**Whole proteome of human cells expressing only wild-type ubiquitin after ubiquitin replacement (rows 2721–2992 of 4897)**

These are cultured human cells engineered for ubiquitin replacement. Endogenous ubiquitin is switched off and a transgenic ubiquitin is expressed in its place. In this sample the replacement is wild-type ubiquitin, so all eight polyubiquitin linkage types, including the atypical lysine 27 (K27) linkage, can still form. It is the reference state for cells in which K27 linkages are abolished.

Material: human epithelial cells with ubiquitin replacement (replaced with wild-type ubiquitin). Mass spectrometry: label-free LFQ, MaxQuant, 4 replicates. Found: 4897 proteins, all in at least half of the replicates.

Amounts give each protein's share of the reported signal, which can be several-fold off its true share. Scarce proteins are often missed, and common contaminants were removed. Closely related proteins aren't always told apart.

| gene | protein id | description | abundance (ppm) |
| --- | --- | --- | --- |
| CDC20 | Q12834 | Cell division cycle protein 20 homolog | 23 |
| PWP1 | Q13610 | Periodic tryptophan protein 1 homolog | 23 |
| NUP210 | Q8TEM1 | Nuclear pore membrane glycoprotein 210 | 23 |
| TOM1 | O60784 | Target of Myb1 membrane trafficking protein | 22 |
| WDR70 | Q9NW82 | WD repeat-containing protein 70 | 22 |
| SDF2 | Q99470 | Stromal cell-derived factor 2 | 22 |
| NIT2 | Q9NQR4 | Omega-amidase NIT2 | 22 |
| RB1 | P06400 | Retinoblastoma-associated protein | 22 |
| SAAL1 | Q96ER3 | Protein SAAL1 | 22 |
| VTI1B | Q9UEU0 | Vesicle transport through interaction with t-SNAREs homolog 1B | 22 |
| RRAS | P10301 | Ras-related protein R-Ras | 22 |
| TMUB1 | Q9BVT8 | Transmembrane and ubiquitin-like domain-containing protein 1 | 22 |
| ALDOC | P09972 | Fructose-bisphosphate aldolase C | 22 |
| RCOR1 | Q9UKL0 | REST corepressor 1 | 22 |
| EPS15 | P42566 | Epidermal growth factor receptor substrate 15 | 22 |
| TOE1 | Q96GM8 | Target of EGR1 protein 1 | 22 |
| CHMP6 | Q96FZ7 | Charged multivesicular body protein 6 | 22 |
| METTL17 | Q9H7H0 | Ribosome assembly protein METTL17, mitochondrial | 22 |
| THOC7 | Q6I9Y2 | THO complex subunit 7 | 22 |
| TTF2 | Q9UNY4 | Transcription termination factor 2 | 22 |
| INTS4 | Q96HW7 | Integrator complex subunit 4 | 22 |
| USP19 | O94966 | Ubiquitin carboxyl-terminal hydrolase 19 | 22 |
| HPCAL1 | P37235 | Hippocalcin-like protein 1 | 22 |
| ZNHIT6 | Q9NWK9 | Box C/D snoRNA protein 1 | 22 |
| COQ8B | Q96D53 | Atypical kinase COQ8B, mitochondrial | 22 |
| PTRH1 | Q86Y79 | Peptidyl-tRNA hydrolase | 22 |
| SLK | Q9H2G2 | STE20-like serine/threonine-protein kinase | 22 |
| LRRC10B | A6NIK2 | Leucine-rich repeat-containing protein 10B | 22 |
| MTOR | P42345 | Serine/threonine-protein kinase mTOR | 22 |
| RTF2 | Q9BY42 | Replication termination factor 2 | 22 |
| MAOA | P21397 | Amine oxidase [flavin-containing] A | 22 |
| TELO2 | Q9Y4R8 | Telomere length regulation protein TEL2 homolog | 22 |
| MT2A/MT1X/MT1G/… | P02795 | Metallothionein-2 | 22 |
| UQCC1 | Q9NVA1 | Ubiquinol-cytochrome c reductase complex assembly factor 1 | 22 |
| TAPBP | O15533 | Tapasin | 22 |
| CPT2 | P23786 | Carnitine O-palmitoyltransferase 2, mitochondrial | 22 |
| MT-ATP6 | P00846 | ATP synthase F(0) complex subunit a | 22 |
| GTF2E1 | P29083 | General transcription factor IIE subunit 1 | 22 |
| FTO | Q9C0B1 | Alpha-ketoglutarate-dependent dioxygenase FTO | 22 |
| CIP2A | Q8TCG1 | Protein CIP2A | 22 |
| PEPD | P12955 | Xaa-Pro dipeptidase | 22 |
| SERF2 | P84101 | Small EDRK-rich factor 2 | 22 |
| FAR1 | Q8WVX9 | Fatty acyl-CoA reductase 1 | 22 |
| IL1RAP | Q9NPH3 | Interleukin-1 receptor accessory protein | 22 |
| MACROD1 | Q9BQ69 | ADP-ribose glycohydrolase MACROD1 | 22 |
| RSBN1L | Q6PCB5 | Lysine-specific demethylase RSBN1L | 22 |
| MPZL1 | O95297 | Myelin protein zero-like protein 1 | 22 |
| AP2S1 | P53680 | AP-2 complex subunit sigma | 22 |
| EPM2AIP1 | Q7L775 | EPM2A-interacting protein 1 | 22 |
| DCP1A | Q9NPI6 | mRNA-decapping enzyme 1A | 21 |
| POLE | Q07864 | DNA polymerase epsilon catalytic subunit A | 21 |
| WIZ | O95785 | Protein Wiz | 21 |
| CHAF1A | Q13111 | Chromatin assembly factor 1 subunit A | 21 |
| FRG1 | Q14331 | Protein FRG1 | 21 |
| ARFGAP2 | Q8N6H7 | ADP-ribosylation factor GTPase-activating protein 2 | 21 |
| DAP | P51397 | Death-associated protein 1 | 21 |
| CCDC22 | O60826 | Coiled-coil domain-containing protein 22 | 21 |
| ATP6V0A1 | Q93050 | V-type proton ATPase 116 kDa subunit a 1 | 21 |
| BABAM2 | Q9NXR7 | BRISC and BRCA1-A complex member 2 | 21 |
| RPRD2 | Q5VT52 | Regulation of nuclear pre-mRNA domain-containing protein 2 | 21 |
| ZNF800 | Q2TB10 | Zinc finger protein 800 | 21 |
| AAR2 | Q9Y312 | Protein AAR2 homolog | 21 |
| RBMXL1 | Q96E39 | RNA binding motif protein, X-linked-like-1 | 21 |
| INTS13 | Q9NVM9 | Integrator complex subunit 13 | 21 |
| CREBBP | Q92793 | CREB-binding protein | 21 |
| UBQLN2 | Q9UHD9 | Ubiquilin-2 | 21 |
| PYM1 | Q9BRP8 | Partner of Y14 and mago | 21 |
| COA4 | Q9NYJ1 | Cytochrome c oxidase assembly factor 4 homolog, mitochondrial | 21 |
| PLBD2 | Q8NHP8 | Putative phospholipase B-like 2 | 21 |
| EHD2 | Q9NZN4 | EH domain-containing protein 2 | 21 |
| NUF2 | Q9BZD4 | Kinetochore protein Nuf2 | 21 |
| ATP1A3 | P13637 | Sodium/potassium-transporting ATPase subunit alpha-3 | 21 |
| PTGR3 | Q8N4Q0 | Prostaglandin reductase 3 | 21 |
| GOLPH3 | Q9H4A6 | Golgi phosphoprotein 3 | 21 |
| OXLD1 | Q5BKU9 | Oxidoreductase-like domain-containing protein 1 | 21 |
| DNAJC2 | Q99543 | DnaJ homolog subfamily C member 2 | 21 |
| QPRT | Q15274 | Nicotinate-nucleotide pyrophosphorylase [carboxylating] | 21 |
| TAF6 | P49848 | Transcription initiation factor TFIID subunit 6 | 21 |
| NRBP1 | Q9UHY1 | Nuclear receptor-binding protein | 21 |
| INTS9 | Q9NV88 | Integrator complex subunit 9 | 21 |
| TMEM205 | Q6UW68 | Transmembrane protein 205 | 21 |
| FAM83D | Q9H4H8 | Protein FAM83D | 21 |
| SLC4A2 | P04920 | Anion exchange protein 2 | 21 |
| DDX49 | Q9Y6V7 | Probable ATP-dependent RNA helicase DDX49 | 21 |
| CTSC | P53634 | Dipeptidyl peptidase 1 | 21 |
| PDXDC1 | Q6P996 | Pyridoxal-dependent decarboxylase domain-containing protein 1 | 21 |
| SCAF1 | Q9H7N4 | Splicing factor, arginine/serine-rich 19 | 21 |
| NENF | Q9UMX5 | Neudesin | 21 |
| TRAF1 | Q13077 | TNF receptor-associated factor 1 | 21 |
| SNX9 | Q9Y5X1 | Sorting nexin-9 | 21 |
| WARS2 | Q9UGM6 | Tryptophan--tRNA ligase, mitochondrial | 21 |
| SLC1A4 | P43007 | Neutral amino acid transporter A | 21 |
| SAR1B | Q9Y6B6 | Small COPII coat GTPase SAR1B | 21 |
| WDR89 | Q96FK6 | WD repeat-containing protein 89 | 21 |
| CRK | P46108 | Adapter molecule crk | 21 |
| ERAP1 | Q9NZ08 | Endoplasmic reticulum aminopeptidase 1 | 21 |
| ERGIC1 | Q969X5 | Endoplasmic reticulum-Golgi intermediate compartment protein 1 | 21 |
| RFT1 | Q96AA3 | Man(5)GlcNAc(2)-PP-dolichol translocation protein RFT1 | 21 |
| ELOA | Q14241 | Elongin-A | 21 |
| TM9SF4 | Q92544 | Transmembrane 9 superfamily member 4 | 21 |
| TUBGCP2 | Q9BSJ2 | Gamma-tubulin complex component 2 | 21 |
| ADSS2 | P30520 | Adenylosuccinate synthetase isozyme 2 | 21 |
| MAP4K4 | O95819 | Mitogen-activated protein kinase kinase kinase kinase 4 | 21 |
| GOLT1B | Q9Y3E0 | Vesicle transport protein GOT1B | 21 |
| CC2D1A | Q6P1N0 | Coiled-coil and C2 domain-containing protein 1A | 21 |
| UBE3A | Q05086 | Ubiquitin-protein ligase E3A | 21 |
| MARCHF5 | Q9NX47 | E3 ubiquitin-protein ligase MARCHF5 | 20 |
| MICALL1 | Q8N3F8 | MICAL-like protein 1 | 20 |
| LACTB2 | Q53H82 | Endoribonuclease LACTB2 | 20 |
| ERLIN2 | O94905 | Erlin-2 | 20 |
| IER3IP1 | Q9Y5U9 | Immediate early response 3-interacting protein 1 | 20 |
| MRPL57 | Q9BQC6 | Large ribosomal subunit protein mL63 | 20 |
| ELOVL1 | Q9BW60 | Very long chain fatty acid elongase 1 | 20 |
| CCDC9B | Q6ZUT6 | Coiled-coil domain-containing protein 9B | 20 |
| APP | P05067 | Amyloid-beta precursor protein | 20 |
| MTERF3 | Q96E29 | Transcription termination factor 3, mitochondrial | 20 |
| MEPCE | Q7L2J0 | 7SK snRNA methylphosphate capping enzyme | 20 |
| IPO8 | O15397 | Importin-8 | 20 |
| PRAME | P78395 | Melanoma antigen preferentially expressed in tumors | 20 |
| RAP1GDS1 | P52306 | Rap1 GTPase-GDP dissociation stimulator 1 | 20 |
| TEX264 | Q9Y6I9 | Testis-expressed protein 264 | 20 |
| TIMM17A | Q99595 | Mitochondrial import inner membrane translocase subunit Tim17-A | 20 |
| NDUFB11 | Q9NX14 | NADH dehydrogenase [ubiquinone] 1 beta subcomplex subunit 11, mitochondrial | 20 |
| SLC25A19 | Q9HC21 | Mitochondrial thiamine pyrophosphate carrier | 20 |
| ARL2 | P36404 | ADP-ribosylation factor-like protein 2 | 20 |
| SAP130 | Q9H0E3 | Histone deacetylase complex subunit SAP130 | 20 |
| MYO1D | O94832 | Unconventional myosin-Id | 20 |
| PARP2 | Q9UGN5 | Poly [ADP-ribose] polymerase 2 | 20 |
| RINT1 | Q6NUQ1 | RAD50-interacting protein 1 | 20 |
| PPP6R3 | Q5H9R7 | Serine/threonine-protein phosphatase 6 regulatory subunit 3 | 20 |
| SMARCAD1 | Q9H4L7 | SWI/SNF-related matrix-associated actin-dependent regulator of chromatin subfamily A containing DEAD/H box 1 | 20 |
| SCPEP1 | Q9HB40 | Retinoid-inducible serine carboxypeptidase | 20 |
| NIF3L1 | Q9GZT8 | NIF3-like protein 1 | 20 |
| PDF | Q9HBH1 | Peptide deformylase, mitochondrial | 20 |
| COX7A2L | O14548 | Cytochrome c oxidase subunit 7A2-like, mitochondrial | 20 |
| C8orf33 | Q9H7E9 | UPF0488 protein C8orf33 | 20 |
| RING1 | Q06587 | E3 ubiquitin-protein ligase RING1 | 20 |
| HSPA14 | Q0VDF9 | Heat shock 70 kDa protein 14 | 20 |
| MRC2 | Q9UBG0 | C-type mannose receptor 2 | 20 |
| MELTF | P08582 | Melanotransferrin | 20 |
| HACD2 | Q6Y1H2 | Very-long-chain (3R)-3-hydroxyacyl-CoA dehydratase 2 | 20 |
| MIPEP | Q99797 | Mitochondrial intermediate peptidase | 20 |
| EPDR1 | Q9UM22 | Mammalian ependymin-related protein 1 | 20 |
| ZNF316 | A6NFI3 | Zinc finger protein 316 | 20 |
| LRRC8A | Q8IWT6 | Volume-regulated anion channel subunit LRRC8A | 20 |
| SEPTIN6 | Q14141 | Septin-6 | 20 |
| MNAT1 | P51948 | CDK-activating kinase assembly factor MAT1 | 20 |
| SH3KBP1 | Q96B97 | SH3 domain-containing kinase-binding protein 1 | 20 |
| MET | P08581 | Hepatocyte growth factor receptor | 20 |
| STX18 | Q9P2W9 | Syntaxin-18 | 19 |
| POLR1D | P0DPB6 | DNA-directed RNA polymerases I and III subunit RPAC2 | 19 |
| CCDC137 | Q6PK04 | Coiled-coil domain-containing protein 137 | 19 |
| SNTB2 | Q13425 | Beta-2-syntrophin | 19 |
| SLC35F6 | Q8N357 | Solute carrier family 35 member F6 | 19 |
| HSDL1 | Q3SXM5 | Inactive hydroxysteroid dehydrogenase-like protein 1 | 19 |
| PLAUR | Q03405 | Urokinase plasminogen activator surface receptor | 19 |
| CKAP2 | Q8WWK9 | Cytoskeleton-associated protein 2 | 19 |
| EXOSC8 | Q96B26 | Exosome complex component RRP43 | 19 |
| PITPNA | Q00169 | Phosphatidylinositol transfer protein alpha isoform | 19 |
| ENOPH1 | Q9UHY7 | Enolase-phosphatase E1 | 19 |
| DCUN1D5 | Q9BTE7 | DCN1-like protein 5 | 19 |
| CASK | O14936 | Peripheral plasma membrane protein CASK | 19 |
| SDF4 | Q9BRK5 | 45 kDa calcium-binding protein | 19 |
| ATXN10 | Q9UBB4 | Ataxin-10 | 19 |
| CDK6 | Q00534 | Cyclin-dependent kinase 6 | 19 |
| UBE2G2 | P60604 | Ubiquitin-conjugating enzyme E2 G2 | 19 |
| AGFG1 | P52594 | Arf-GAP domain and FG repeat-containing protein 1 | 19 |
| KIDINS220 | Q9ULH0 | Kinase D-interacting substrate of 220 kDa | 19 |
| GNL1 | P36915 | Guanine nucleotide-binding protein-like 1 | 19 |
| ZNF281 | Q9Y2X9 | Zinc finger protein 281 | 19 |
| ZNRD2 | O60232 | Protein ZNRD2 | 19 |
| DCTN3 | O75935 | Dynactin subunit 3 | 19 |
| PTPN12 | Q05209 | Tyrosine-protein phosphatase non-receptor type 12 | 19 |
| MMGT1 | Q8N4V1 | ER membrane protein complex subunit 5 | 19 |
| SH3BP1/BARGIN | Q9Y3L3 | SH3 domain-binding protein 1 | 19 |
| PANX1 | Q96RD7 | Pannexin-1 | 19 |
| DEGS1 | O15121 | Sphingolipid delta(4)-desaturase DES1 | 19 |
| NHLRC2 | Q8NBF2 | NHL repeat-containing protein 2 | 19 |
| ADPGK | Q9BRR6 | ADP-dependent glucokinase | 19 |
| ADD1 | P35611 | Alpha-adducin | 19 |
| NDUFB3 | O43676 | NADH dehydrogenase [ubiquinone] 1 beta subcomplex subunit 3 | 19 |
| ARID2 | Q68CP9 | AT-rich interactive domain-containing protein 2 | 19 |
| ANKRD17 | O75179 | Ankyrin repeat domain-containing protein 17 | 19 |
| PPM1F | P49593 | Protein phosphatase 1F | 19 |
| ITPA | Q9BY32 | Inosine triphosphate pyrophosphatase | 19 |
| FDX1 | P10109 | Adrenodoxin, mitochondrial | 19 |
| DCTD | P32321 | Deoxycytidylate deaminase | 19 |
| POLB | P06746 | DNA polymerase beta | 19 |
| MRRF | Q96E11 | Ribosome-recycling factor, mitochondrial | 19 |
| SPAST | Q9UBP0 | Spastin | 19 |
| LAMTOR3 | Q9UHA4 | Ragulator complex protein LAMTOR3 | 19 |
| VEZF1 | Q14119 | Vascular endothelial zinc finger 1 | 19 |
| PRAF2 | O60831 | PRA1 family protein 2 | 19 |
| TOX4 | O94842 | TOX high mobility group box family member 4 | 19 |
| CSRP2 | Q16527 | Cysteine and glycine-rich protein 2 | 19 |
| ORC4 | O43929 | Origin recognition complex subunit 4 | 19 |
| KHDRBS3 | O75525 | KH domain-containing, RNA-binding, signal transduction-associated protein 3 | 19 |
| TBCE | Q15813 | Tubulin-specific chaperone E | 19 |
| ENSA | O43768 | Alpha-endosulfine | 19 |
| TRIO | O75962 | Triple functional domain protein | 19 |
| MSI2 | Q96DH6 | RNA-binding protein Musashi homolog 2 | 19 |
| MAFK | O60675 | Transcription factor MafK | 19 |
| SERPINB6 | P35237 | Serpin B6 | 19 |
| CHRAC1 | Q9NRG0 | Chromatin accessibility complex protein 1 | 19 |
| UPF2 | Q9HAU5 | Regulator of nonsense transcripts 2 | 19 |
| ARL1 | P40616 | ADP-ribosylation factor-like protein 1 | 19 |
| HBS1L | Q9Y450 | HBS1-like protein | 19 |
| CAB39 | Q9Y376 | Calcium-binding protein 39 | 19 |
| COG4 | Q9H9E3 | Conserved oligomeric Golgi complex subunit 4 | 19 |
| CKS2 | P33552 | Cyclin-dependent kinases regulatory subunit 2 | 19 |
| PPP1R7 | Q15435 | Protein phosphatase 1 regulatory subunit 7 | 19 |
| BICD2 | Q8TD16 | Protein bicaudal D homolog 2 | 19 |
| TRIP6 | Q15654 | Thyroid receptor-interacting protein 6 | 19 |
| PSMF1 | Q92530 | Proteasome inhibitor PI31 subunit | 19 |
| DNMBP | Q6XZF7 | Dynamin-binding protein | 19 |
| MRPS11 | P82912 | Small ribosomal subunit protein uS11m | 19 |
| CTDSPL2 | Q05D32 | CTD small phosphatase-like protein 2 | 19 |
| DHCR24 | Q15392 | Delta(24)-sterol reductase | 19 |
| ISOC1 | Q96CN7 | Isochorismatase domain-containing protein 1 | 19 |
| DCUN1D1 | Q96GG9 | DCN1-like protein 1 | 19 |
| COA6 | Q5JTJ3 | Cytochrome c oxidase assembly factor 6 homolog | 18 |
| NAA30 | Q147X3 | N-alpha-acetyltransferase 30 | 18 |
| SCAF4 | O95104 | SR-related and CTD-associated factor 4 | 18 |
| SIPA1 | Q96FS4 | Signal-induced proliferation-associated protein 1 | 18 |
| EMC7 | Q9NPA0 | Endoplasmic reticulum membrane protein complex subunit 7 | 18 |
| RRAGC/RRAGD | Q9HB90 | Ras-related GTP-binding protein C | 18 |
| MECR | Q9BV79 | Enoyl-[acyl-carrier-protein] reductase, mitochondrial | 18 |
| ACBD6 | Q9BR61 | Acyl-CoA-binding domain-containing protein 6 | 18 |
| CDK2AP1/CDK2AP2 | O14519 | Cyclin-dependent kinase 2-associated protein 1 | 18 |
| POM121C/POM121 | A8CG34 | Nuclear envelope pore membrane protein POM 121C | 18 |
| NDUFB9 | Q9Y6M9 | NADH dehydrogenase [ubiquinone] 1 beta subcomplex subunit 9 | 18 |
| SIRPA/SIRPB1 | P78324 | Tyrosine-protein phosphatase non-receptor type substrate 1 | 18 |
| TAP2 | Q03519 | Antigen peptide transporter 2 | 18 |
| ENY2 | Q9NPA8 | Transcription and mRNA export factor ENY2 | 18 |
| TRIR | Q9BQ61 | Telomerase RNA component interacting RNase | 18 |
| STX12 | Q86Y82 | Syntaxin-12 | 18 |
| MYO19 | Q96H55 | Unconventional myosin-XIX | 18 |
| CHAF1B | Q13112 | Chromatin assembly factor 1 subunit B | 18 |
| GRIPAP1 | Q4V328 | GRIP1-associated protein 1 | 18 |
| ASAH1 | Q13510 | Acid ceramidase | 18 |
| SH3GL1 | Q99961 | Endophilin-A2 | 18 |
| MRPL33 | O75394 | Large ribosomal subunit protein bL33m | 18 |
| INTS11 | Q5TA45 | Integrator complex subunit 11 | 18 |
| AP3D1 | O14617 | AP-3 complex subunit delta-1 | 18 |
| RNF114 | Q9Y508 | E3 ubiquitin-protein ligase RNF114 | 18 |
| ANAPC1 | Q9H1A4 | Anaphase-promoting complex subunit 1 | 18 |
| RDH14 | Q9HBH5 | Retinol dehydrogenase 14 | 18 |
| HMG20A | Q9NP66 | High mobility group protein 20A | 18 |
| CCDC25 | Q86WR0 | Coiled-coil domain-containing protein 25 | 18 |
| LRRFIP2 | Q9Y608 | Leucine-rich repeat flightless-interacting protein 2 | 18 |
| CDCA2 | Q69YH5 | Cell division cycle-associated protein 2 | 18 |
| SMAP1 | Q8IYB5 | Stromal membrane-associated protein 1 | 18 |
| FRMD8 | Q9BZ67 | FERM domain-containing protein 8 | 18 |
| RRP36 | Q96EU6 | Ribosomal RNA processing protein 36 homolog | 18 |
| KNSTRN | Q9Y448 | Small kinetochore-associated protein | 18 |
| SLC44A1 | Q8WWI5 | Choline transporter-like protein 1 | 18 |
| NCBP3 | Q53F19 | Nuclear cap-binding protein subunit 3 | 18 |
| NDRG3 | Q9UGV2 | Protein NDRG3 | 18 |
| PTBP2 | Q9UKA9 | Polypyrimidine tract-binding protein 2 | 18 |
| RAD18 | Q9NS91 | E3 ubiquitin-protein ligase RAD18 | 18 |
| SLC25A32 | Q9H2D1 | Solute carrier family 25 member 32 | 18 |
| CBX8 | Q9HC52 | Chromobox protein homolog 8 | 18 |
| SFSWAP | Q12872 | Splicing factor, suppressor of white-apricot homolog | 18 |
| REPS1 | Q96D71 | RalBP1-associated Eps domain-containing protein 1 | 18 |
| ARFGEF2 | Q9Y6D5 | Brefeldin A-inhibited guanine nucleotide-exchange protein 2 | 18 |
| STAU2 | Q9NUL3 | Double-stranded RNA-binding protein Staufen homolog 2 | 18 |
| TUBGCP3 | Q96CW5 | Gamma-tubulin complex component 3 | 18 |
| CNPY3 | Q9BT09 | Protein canopy homolog 3 | 18 |
| UBL5 | Q9BZL1 | Ubiquitin-like protein 5 | 18 |
| AK1 | P00568 | Adenylate kinase isoenzyme 1 | 18 |
| CEPT1 | Q9Y6K0 | Choline/ethanolaminephosphotransferase 1 | 18 |
| NDUFB5 | O43674 | NADH dehydrogenase [ubiquinone] 1 beta subcomplex subunit 5, mitochondrial | 18 |